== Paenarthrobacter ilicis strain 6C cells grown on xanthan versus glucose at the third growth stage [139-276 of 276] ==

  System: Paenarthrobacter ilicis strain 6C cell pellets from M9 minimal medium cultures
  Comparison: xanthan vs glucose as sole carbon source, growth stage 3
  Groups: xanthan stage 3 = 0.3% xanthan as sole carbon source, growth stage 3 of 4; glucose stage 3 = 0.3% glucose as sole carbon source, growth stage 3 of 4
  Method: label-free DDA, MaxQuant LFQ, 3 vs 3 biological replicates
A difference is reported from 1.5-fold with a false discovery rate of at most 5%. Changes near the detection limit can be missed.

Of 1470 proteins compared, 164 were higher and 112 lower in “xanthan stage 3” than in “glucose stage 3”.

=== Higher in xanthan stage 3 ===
id,name,fold_change,consistent_replicates,q
chromosome_prot_GMCHHGAN_001809_1766[loc,L-threonylcarbamoyladenylate synthase,2.9×,3/3,0.007
chromosome_prot_GMCHHGAN_002308_2251[loc,NADH:flavin oxidoreductase/NADH oxidase,2.9×,3/3,0.02
chromosome_prot_GMCHHGAN_003544_3469[loc,glutamate decarboxylase,2.8×,3/3,0.02
chromosome_prot_GMCHHGAN_000437_424[locu,CoA-acylating methylmalonate-semialdehyde dehydrogenase,2.8×,3/3,0.04
chromosome_prot_GMCHHGAN_001225_1198[loc,inositol monophosphatase,2.7×,3/3,0.01
treS,maltose alpha-D-glucosyltransferase,2.7×,3/3,0.04
chromosome_prot_GMCHHGAN_002580_2519[loc,nitronate monooxygenase,2.7×,3/3,0.03
chromosome_prot_GMCHHGAN_000814_790[locu,amidohydrolase,2.7×,3/3,0.01
map,type I methionyl aminopeptidase,2.6×,3/3,0.01
chromosome_prot_GMCHHGAN_001400_1370[loc,TrmH family RNA methyltransferase,2.6×,3/3,0.02
chromosome_prot_GMCHHGAN_000338_328[locu,MTH1187 family thiamine-binding protein,2.6×,3/3,0.03
chromosome_prot_GMCHHGAN_002413_2354[loc,NAD-glutamate dehydrogenase,2.6×,3/3,0.02
nadD,nicotinate-nucleotide adenylyltransferase,2.5×,3/3,0.02
chromosome_prot_GMCHHGAN_000186_176[locu,aldo/keto reductase,2.5×,3/3,0.02
chromosome_prot_GMCHHGAN_001894_1851[loc,biotin/lipoate A/B protein ligase family protein,2.5×,3/3,0.02
chromosome_prot_GMCHHGAN_000127_121[locu,HhH-GPD-type base excision DNA repair protein,2.4×,3/3,0.009
chromosome_prot_GMCHHGAN_000942_917[locu,copper homeostasis protein CutC,2.4×,3/3,0.02
chromosome_prot_GMCHHGAN_002432_2373[loc,DUF4166 domain-containing protein,2.4×,3/3,0.04
chromosome_prot_GMCHHGAN_001138_1112[loc,NAD-dependent succinate-semialdehyde dehydrogenase,2.4×,3/3,0.007
chromosome_prot_GMCHHGAN_000605_590[locu,ABC transporter substrate-binding protein,2.4×,3/3,0.03
chromosome_prot_GMCHHGAN_000497_484[locu,ABC transporter substrate-binding protein,2.4×,3/3,0.02
chromosome_prot_GMCHHGAN_000457_444[locu,sugar phosphate isomerase/epimerase family protein,2.4×,3/3,0.05
chromosome_prot_GMCHHGAN_002592_2531[loc,universal stress protein,2.4×,3/3,0.009
chromosome_prot_GMCHHGAN_002231_2177[loc,MBL fold metallo-hydrolase,2.4×,3/3,0.02
chromosome_prot_GMCHHGAN_002693_2631[loc,aminoacyl-tRNA deacylase,2.4×,3/3,0.02
chromosome_prot_GMCHHGAN_001791_1748[loc,pyruvate dehydrogenase,2.3×,3/3,0.02
chromosome_prot_GMCHHGAN_002456_2397[loc,PspA/IM30 family protein,2.3×,3/3,0.03
chromosome_prot_GMCHHGAN_003694_3619[loc,hydroxymethylglutaryl-CoA lyase,2.3×,3/3,0.03
chromosome_prot_GMCHHGAN_001208_1181[loc,SDR family oxidoreductase,2.3×,3/3,0.03
glgC,glucose-1-phosphate adenylyltransferase,2.3×,3/3,0.03
chromosome_prot_GMCHHGAN_002692_2630[loc,acetyl-CoA C-acetyltransferase,2.3×,3/3,0.01
ilvD,dihydroxy-acid dehydratase,2.3×,3/3,0.04
chromosome_prot_GMCHHGAN_000107_104[locu,zinc-dependent metalloprotease,2.3×,3/3,0.009
chromosome_prot_GMCHHGAN_002749_2686[loc,SDR family oxidoreductase,2.3×,3/3,0.02
chromosome_prot_GMCHHGAN_000042_39[locus,flavin monoamine oxidase family protein,2.3×,3/3,0.01
chromosome_prot_GMCHHGAN_001123_1097[loc,TIGR03089 family protein,2.2×,3/3,0.02
chromosome_prot_GMCHHGAN_001035_1010[loc,carbon-nitrogen hydrolase family protein,2.2×,3/3,0.02
chromosome_prot_GMCHHGAN_002310_2253[loc,hypothetical protein,2.2×,3/3,0.01
chromosome_prot_GMCHHGAN_001786_1743[loc,hypothetical protein,2.2×,2/2,0.04
manD,D-mannonate dehydratase ManD,2.2×,3/3,0.03
chromosome_prot_GMCHHGAN_001498_1464[loc,YggS family pyridoxal phosphate-dependent enzyme,2.2×,3/3,0.02
chromosome_prot_GMCHHGAN_000601_586[locu,Gfo/Idh/MocA family protein,2.2×,3/3,0.01
chromosome_prot_GMCHHGAN_003540_3465[loc,hypothetical protein,2.1×,3/3,0.03
chromosome_prot_GMCHHGAN_000255_245[locu,hypothetical protein,2.1×,3/3,0.03
chromosome_prot_GMCHHGAN_002608_2546[loc,PTS sugar transporter subunit IIA,2.1×,3/3,0.03
chromosome_prot_GMCHHGAN_001440_1407[loc,NUDIX domain-containing protein,2.1×,3/3,0.02
chromosome_prot_GMCHHGAN_003147_3079[loc,STAS domain-containing protein,2.1×,3/3,0.02
ptsP,phosphoenolpyruvate--protein phosphotransferase,2.1×,3/3,0.02
chromosome_prot_GMCHHGAN_001619_1584[loc,SDR family NAD(P)-dependent oxidoreductase,2.1×,3/3,0.01
chromosome_prot_GMCHHGAN_002574_2513[loc,ABC transporter ATP-binding protein,2.1×,3/3,0.02
chromosome_prot_GMCHHGAN_000507_494[locu,NADP-dependent oxidoreductase,2×,3/3,0.02
chromosome_prot_GMCHHGAN_001444_1411[loc,bifunctional 2-methylcitrate synthase/citrate synthase,2×,3/3,0.02
xylA,xylose isomerase,2×,3/3,0.03
chromosome_prot_GMCHHGAN_003488_3413[loc,universal stress protein,2×,3/3,0.03
chromosome_prot_GMCHHGAN_002455_2396[loc,TPM domain-containing protein,2×,3/3,0.04
chromosome_prot_GMCHHGAN_000651_636[locu,SRPBCC domain-containing protein,2×,3/3,0.03
coaD,pantetheine-phosphate adenylyltransferase,2×,3/3,0.02
chromosome_prot_GMCHHGAN_000887_863[locu,FdhF/YdeP family oxidoreductase,2×,3/3,0.03
chromosome_prot_GMCHHGAN_000440_427[locu,enoyl-CoA hydratase,2×,3/3,0.02
chromosome_prot_GMCHHGAN_002971_2904[loc,5-dehydro-4-deoxyglucarate dehydratase,2×,3/3,0.03
chromosome_prot_GMCHHGAN_002217_2165[loc,NAD(P)H-dependent glycerol-3-phosphate dehydrogenase,2×,3/3,0.03
chromosome_prot_GMCHHGAN_001090_1064[loc,ABC transporter ATP-binding protein,1.9×,3/3,0.03
murQ,N-acetylmuramic acid 6-phosphate etherase,1.9×,3/3,0.04
chromosome_prot_GMCHHGAN_002754_2690[loc,helix-turn-helix domain-containing protein,1.9×,3/3,0.04
ald,alanine dehydrogenase,1.9×,3/3,0.04
chromosome_prot_GMCHHGAN_003487_3412[loc,PLP-dependent aminotransferase family protein,1.9×,3/3,0.03
rsmI,16S rRNA (cytidine(1402)-2-O)-methyltransferase,1.9×,3/3,0.03
chromosome_prot_GMCHHGAN_000195_185[locu,cyclase family protein,1.9×,3/3,0.03
chromosome_prot_GMCHHGAN_000597_582[locu,Gfo/Idh/MocA family protein,1.9×,3/3,0.04
chromosome_prot_GMCHHGAN_000120_117[locu,Rossmann-like and DUF2520 domain-containing protein,1.9×,3/3,0.04
chromosome_prot_GMCHHGAN_000767_744[locu,beta-N-acetylhexosaminidase,1.8×,3/3,0.03
proC,pyrroline-5-carboxylate reductase,1.8×,3/3,0.04
chromosome_prot_GMCHHGAN_002462_2401[loc,zinc-dependent metalloprotease,1.8×,3/3,0.03
chromosome_prot_GMCHHGAN_002442_2383[loc,cysteine desulfurase family protein,1.8×,3/3,0.04
chromosome_prot_GMCHHGAN_000743_723[locu,barstar family protein,1.8×,3/3,0.04
chromosome_prot_GMCHHGAN_000936_911[locu,thiamine pyrophosphate-binding protein,1.8×,3/3,0.02
chromosome_prot_GMCHHGAN_000278_268[locu,fructose-specific PTS transporter subunit EIIC,1.8×,3/3,0.04
chromosome_prot_GMCHHGAN_001696_1653[loc,glycoside hydrolase family 43 protein,1.8×,3/3,0.04
chromosome_prot_GMCHHGAN_000972_947[locu,adenosine deaminase,1.7×,3/3,0.03
chromosome_prot_GMCHHGAN_002531_2470[loc,O-methyltransferase,1.7×,3/3,0.03
coaBC,bifunctional phosphopantothenoylcysteine decarboxylase/phosphopantothenate--cysteine ligase CoaBC,1.6×,3/3,0.03
chromosome_prot_GMCHHGAN_002011_1967[loc,aldo/keto reductase,1.6×,3/3,0.04
chromosome_prot_GMCHHGAN_001993_1949[loc,16S rRNA (uracil(1498)-N(3))-methyltransferase,1.6×,3/3,0.05
chromosome_prot_GMCHHGAN_003017_2950[loc,Crp/Fnr family transcriptional regulator,1.6×,3/3,0.04
hpaD,"3,4-dihydroxyphenylacetate 2,3-dioxygenase",1.6×,3/3,0.04
chromosome_prot_GMCHHGAN_002360_2302[loc,PLP-dependent cysteine synthase family protein,1.5×,3/3,0.04

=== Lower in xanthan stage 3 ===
gene_or_accession,name,fold_change,consistent_replicates,q
rpsG,30S ribosomal protein S7,2.2×,3/3,0.02
chromosome_prot_GMCHHGAN_002552_2491[loc,ABC transporter ATP-binding protein,2.2×,3/3,0.03
rbfA,30S ribosome-binding factor RbfA,2.2×,3/3,0.02
atpA,F0F1 ATP synthase subunit alpha,2.1×,3/3,0.02
chromosome_prot_GMCHHGAN_001047_1022[loc,bifunctional methylenetetrahydrofolate dehydrogenase/methenyltetrahydrofolate cyclohydrolase,2.1×,3/3,0.04
chromosome_prot_GMCHHGAN_002787_2721[loc,antibiotic biosynthesis monooxygenase,2.1×,3/3,0.02
chromosome_prot_GMCHHGAN_001034_1009[loc,ROK family transcriptional regulator,2×,3/3,0.03
phoU,phosphate signaling complex protein PhoU,2×,3/3,0.04
chromosome_prot_GMCHHGAN_001899_1856[loc,transglutaminase N-terminal domain-containing protein,2×,3/3,0.03
chromosome_prot_GMCHHGAN_002519_2458[loc,DEAD/DEAH box helicase,2×,3/3,0.03
chromosome_prot_GMCHHGAN_000206_196[locu,ABC transporter substrate-binding protein,2×,2/2,0.04
rsmG,16S rRNA (guanine(527)-N(7))-methyltransferase RsmG,1.9×,3/3,0.03
chromosome_prot_GMCHHGAN_003245_3177[loc,prephenate dehydratase,1.9×,2/2,0.04
rplO,50S ribosomal protein L15,1.9×,3/3,0.04
rplK,50S ribosomal protein L11,1.9×,3/3,0.03
chromosome_prot_GMCHHGAN_000627_612[locu,ABC transporter ATP-binding protein,1.9×,3/3,0.05
chromosome_prot_GMCHHGAN_001126_1100[loc,DUF5719 family protein,1.9×,3/3,0.05
atpD,F0F1 ATP synthase subunit beta,1.9×,3/3,0.02
chromosome_prot_GMCHHGAN_001355_1325[loc,polyribonucleotide nucleotidyltransferase,1.9×,3/3,0.03
chromosome_prot_GMCHHGAN_003021_2954[loc,transglycosylase domain-containing protein,1.9×,3/3,0.03
chromosome_prot_GMCHHGAN_001229_1202[loc,RidA family protein,1.9×,3/3,0.02
mmuM,homocysteine S-methyltransferase,1.9×,3/3,0.02
chromosome_prot_GMCHHGAN_002222_2170[loc,IclR family transcriptional regulator,1.9×,3/3,0.03
aspS,aspartate--tRNA ligase,1.9×,3/3,0.04
gatC,Asp-tRNA(Asn)/Glu-tRNA(Gln) amidotransferase subunit GatC,1.8×,3/3,0.05
chromosome_prot_GMCHHGAN_001626_1591[loc,sulfurtransferase,1.8×,3/3,0.03
rpmC,50S ribosomal protein L29,1.8×,3/3,0.03
pPANIL_6C_prot_GMCHHGAN_003811_3735[locu,ArsR/SmtB family transcription factor,1.8×,3/3,0.04
chromosome_prot_GMCHHGAN_002604_2542[loc,AAA family ATPase,1.8×,3/3,0.03
bcp,thioredoxin-dependent thiol peroxidase,1.8×,3/3,0.04
chromosome_prot_GMCHHGAN_001148_1122[loc,ABC-F family ATP-binding cassette domain-containing protein,1.8×,3/3,0.03
chromosome_prot_GMCHHGAN_002046_2002[loc,peptidylprolyl isomerase,1.8×,3/3,0.03
chromosome_prot_GMCHHGAN_003162_3094[loc,DUF3073 domain-containing protein,1.8×,3/3,0.03
yajC,preprotein translocase subunit YajC,1.8×,3/3,0.03
infA,translation initiation factor IF-1,1.8×,3/3,0.04
idi,isopentenyl-diphosphate Delta-isomerase,1.8×,3/3,0.02
chromosome_prot_GMCHHGAN_001134_1108[loc,TIGR01906 family membrane protein,1.8×,3/3,0.03
infB,translation initiation factor IF-2,1.8×,3/3,0.03
sdhA,succinate dehydrogenase flavoprotein subunit,1.7×,3/3,0.04
lysS,lysine--tRNA ligase,1.7×,3/3,0.03
chromosome_prot_GMCHHGAN_003499_3424[loc,histidine phosphatase family protein,1.7×,3/3,0.03
chromosome_prot_GMCHHGAN_000556_543[locu,DUF4193 domain-containing protein,1.7×,3/3,0.04
purL,phosphoribosylformylglycinamidine synthase subunit PurL,1.7×,3/3,0.03
chromosome_prot_GMCHHGAN_000897_873[locu,ABC-F family ATP-binding cassette domain-containing protein,1.7×,3/3,0.03
eno,phosphopyruvate hydratase,1.6×,3/3,0.04
mscL,large conductance mechanosensitive channel protein MscL,1.6×,3/3,0.03
chromosome_prot_GMCHHGAN_002325_2268[loc,F0F1 ATP synthase subunit B,1.6×,3/3,0.04
allB,allantoinase AllB,1.6×,3/3,0.04
murF,UDP-N-acetylmuramoyl-tripeptide--D-alanyl-D-alanine ligase,1.6×,3/3,0.05
chromosome_prot_GMCHHGAN_003223_3155[loc,DnaJ C-terminal domain-containing protein,1.6×,3/3,0.04
groES,co-chaperone GroES,1.5×,3/3,0.05
tpiA,triose-phosphate isomerase,1.5×,3/3,0.04